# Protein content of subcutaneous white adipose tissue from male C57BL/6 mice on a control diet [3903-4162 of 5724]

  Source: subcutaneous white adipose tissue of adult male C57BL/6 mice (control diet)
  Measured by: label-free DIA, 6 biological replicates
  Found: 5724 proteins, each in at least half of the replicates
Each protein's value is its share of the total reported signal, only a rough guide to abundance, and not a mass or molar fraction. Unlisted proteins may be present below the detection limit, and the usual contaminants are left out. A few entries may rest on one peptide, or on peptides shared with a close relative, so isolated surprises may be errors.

gene	share (ppm)
Txndc15	14
Plekha2	14
Ptpmt1	14
Abcb10	14
Trex1	14
Nemf	14
Igkv9-120	14
Clip1	14
Dclk1	14
Uevld	14
Nherf2	14
Isoc2b	14
Sf3a3	14
Kctd10	14
Scamp1	14
Scrib	14
Myo1f	14
Hdac10	14
Abca1	14
Tep1	14
Saraf	14
Bcl2l1	14
Ggh	14
Prkd1	14
Sell	14
Vamp7	14
Mmaa	14
Zfpl1	14
Fkbp7	14
Nub1	14
Enpp5	14
Pelo	14
Mrpl40	14
Atp11a	14
Ankrd17	14
Dnajc1	14
Mtnd4	14
Mettl16	14
Ncdn	14
Slc15a4	14
Cmah	14
Ankmy2	14
Clpb	14
Myoz1	14
Pip4p2	14
Pde6d	14
Gripap1	14
Pklr	14
Rnf114	14
Dtd1	14
Slc25a19	14
Slc35b4	14
Vps8	14
Ipo11	14
Sqstm1	14
Usp19	14
Nudt21	14
Ccl6	14
Wdr7	14
Fads1	14
Os9	14
Slit2	14
Tapt1	14
Fhod1	14
Ap5m1	14
P01750	14
Mindy3	14
Arg1	14
Dennd1a	14
Tjp2	14
Rpa2	14
Ceacam1	14
Pnpla8	14
Fig4	14
Map3k5	14
Tbce	14
Elp2	14
Smad1	14
Erc1	14
Otud6b	14
Smpd3	14
Parp12	14
Phf5a	14
Vhl	14
Plgrkt	14
Crp	14
Tmem9b	14
Rbms2	14
Dock11	14
Rabgap1	14
Grcc10	14
Glyr1	14
Smarce1	14
Htatsf1	14
Fgd2	14
Ripor1	14
Mprip	14
Emilin2	14
Trappc6b	14
Slc6a13	14
Xpo5	14
Nup62	14
Pbxip1	14
Xiap	14
Chtop	14
Kif2a	14
Clcc1	14
Hnrnph2	14
Pex11g	14
Gatad2a	14
Adam17	13
Plcg2	13
Sipa1	13
Nop58	13
Elac2	13
Dis3l2	13
Tmem256	13
Gorasp1	13
Ago1	13
Rab43	13
Abcb9	13
Acsm5	13
Fau	13
Gnmt	13
Mtmr2	13
Mov10	13
Lrrfip1	13
Mmp3	13
Dars2	13
Pqbp1	13
Mcu	13
Dock8	13
Samd9l	13
Thumpd3	13
Dock5	13
Mrpl24	13
Arhgef10l	13
Mvd	13
Vma22	13
Ptprm	13
Heatr5a	13
Dlgap4	13
Nkiras2	13
Lrch4	13
Kctd21/Kctd1	13
H3-5/H3-3a	13
Oas1a	13
Arfip2	13
Rps6ka1	13
Cog6	13
Stk4	13
Pip4k2c	13
Exog	13
Thtpa	13
Sh2b2	13
Trabd	13
Serpina3c	13
Rfc4	13
Zfp36l2	13
Polr2a	13
Ppp6r1	13
Mndal	13
Usp10	13
Smarcc2	13
Snrpf	13
Ngp	13
Vwf	13
Nudt9	13
Pacsin3	13
Washc4	13
Bloc1s3	13
Lipt2	13
Ncald	13
Cenpv	13
Lgsn	13
P01746	13
Bnip3	13
Arhgap45	13
Cpsf7	13
Fbxo45	13
Fer	13
Aqp7	13
Nubp1	13
Cers4	13
Arfgef1	13
Map1a	13
Mcm5	13
Ncf1	13
Rbm25	13
Aktip	13
Zc2hc1a	13
Glb1l	13
Hps1	13
Prkd2	13
Myo18a	13
Smad4	13
Maged1	13
Ranbp2	13
Prps2	13
Ca13	13
Rbx1	13
Sik2	13
Extl3	13
Ppp1r12c	13
Slc49a4	13
Pik3c3	13
Ctdp1	13
Rnf181	13
Ccdc25	13
Tbk1	13
Entpd5	13
Hip1r	13
Fahd1	13
Cfdp1	13
Ptpn18	13
Tatdn1	13
Tmed3	13
Ift22	13
Ssrp1	13
Ubqln4	13
Sec63	13
Syvn1	13
Mia3	13
Setd3	13
Ifih1	13
Slc5a3	13
Antxr2	13
Lias	13
Shtn1	13
Ezr	13
Mgat2	13
Sfxn2	13
Plxna1	13
Arfgap3	13
Arhgef12	13
Fbxo3	13
Dpy30	13
Impdh1	13
Timp1	13
Otulinl	13
Dysf	13
Cog3	13
Scrn2	13
Mug2	13
Mb	13
Alg11	13
Nsun6	13
Top3a	13
Hars2	13
Armc8	12
Mcrip1	12
Orm2	12
Cpsf2	12
Synj2bp	12
Lactb	12
Irf2bpl	12
Usp39	12
Ogfod3	12
Srxn1	12
Ptgs1	12